Title: fit – Female-specific independent of transformer in Drosophila melanogaster

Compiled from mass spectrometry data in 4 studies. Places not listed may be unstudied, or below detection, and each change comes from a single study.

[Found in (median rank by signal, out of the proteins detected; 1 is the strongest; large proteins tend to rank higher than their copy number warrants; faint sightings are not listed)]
- whole body | #1600 of 3100 (1 study)

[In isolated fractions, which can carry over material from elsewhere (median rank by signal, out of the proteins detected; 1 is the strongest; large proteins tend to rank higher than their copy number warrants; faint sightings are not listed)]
- embryo, nucleus | #370 of 3600 (1 study)

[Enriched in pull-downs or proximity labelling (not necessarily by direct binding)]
- GFP-Aub pull-down vs GFP alone [anti-GFP pull-downs from 0-2 h Drosophila melanogaster embryos expressing cytoplasmic GFP]: quantified only in GFP-Aub (n=4)
- GFP-Aub pull-down in oskar mutant embryos vs GFP alone [anti-GFP pull-downs from 0-2 h Drosophila melanogaster embryos expressing cytoplasmic GFP]: quantified only in GFP-Aub osk mutant (n=4)

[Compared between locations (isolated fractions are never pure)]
- jump muscle vs flight muscle [Drosophila melanogaster]: 1.7-fold higher (n=2)